**SLC39A7 Zinc transporter SLC39A7 in Sus scrofa**

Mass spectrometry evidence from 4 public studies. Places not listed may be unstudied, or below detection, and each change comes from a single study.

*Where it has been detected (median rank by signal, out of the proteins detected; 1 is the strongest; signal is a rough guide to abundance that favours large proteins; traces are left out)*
- pancreas: no. 1900 of 6900 (1 study)
- endometrium: no. 1900 of 5100 (1 study)
- granulosa cells: no. 2500 of 4300 (1 study)

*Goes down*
- backfat of Ningxiang barrow pigs | 240 days vs 60 days of age | 2-fold (n=3)
- backfat of Ningxiang barrow pigs | 360 days vs 60 days of age | 2-fold (n=3)